== EIF3J (Eukaryotic translation initiation factor 3 subunit J), Chlorocebus sabaeus ==

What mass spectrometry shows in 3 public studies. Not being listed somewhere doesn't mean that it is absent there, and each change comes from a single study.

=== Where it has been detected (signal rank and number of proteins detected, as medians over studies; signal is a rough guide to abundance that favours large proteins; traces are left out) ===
COS-7 cells [no. 1400 of 7900 (1 study)]
Vero E6 cells (Chlorocebus sabaeus with Severe acute respiratory syndrome coronavirus 2) [no. 2200 of 5300 (2 studies, 2200 to 2300)]
Vero E6 cells [no. 2700 of 6100 (1 study)]